# MIF (Macrophage migration inhibitory factor) in Gallus gallus [Q02960]

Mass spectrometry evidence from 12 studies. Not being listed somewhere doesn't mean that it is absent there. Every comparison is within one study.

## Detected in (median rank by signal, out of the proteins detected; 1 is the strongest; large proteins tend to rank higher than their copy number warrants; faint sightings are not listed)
• DT40 cells  rank 130 of 5100 (2 studies, 46 to 220)
• midbrain  rank 190 of 5800 (1 study)
• egg tooth  rank 170 of 1400 (1 study)
• upper beak epithelium  rank 180 of 1500 (1 study)
• liver  rank 320 of 3300 (2 studies, 310 to 340)
• brain  rank 460 of 6300 (1 study)
• DF-1 cells (Gallus gallus with Infectious bursal disease virus)  rank 430 of 2900 (1 study)
• embryonic fibroblasts  rank 520 of 2300 (1 study)
• blood plasma  rank 300 of 660 (1 study)
• DF-1 cells  rank 640 of 2800 (1 study)
• skeletal muscle  rank 400 of 1000 (1 study)
• bursa of Fabricius (Gallus gallus with Reticuloendotheliosis virus)  rank 960 of 5600 (1 study)

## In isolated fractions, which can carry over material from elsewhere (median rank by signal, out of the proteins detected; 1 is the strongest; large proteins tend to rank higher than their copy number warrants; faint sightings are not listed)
• DT40 cells, chromatin  rank 840 of 4200 (1 study)

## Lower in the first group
• blood plasma of Ross 308 broiler chickens; resilient vs susceptible birds, 48 h after H7N1 HPAIV infection: 2.8× (n=2)

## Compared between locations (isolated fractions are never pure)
• Gallus gallus embryo cells; migrasomes (collagen) vs cell body: 1.8× lower (n=3)
• Gallus gallus embryo cells; migrasomes (trypsin) vs cell body: 2.2× lower (n=2)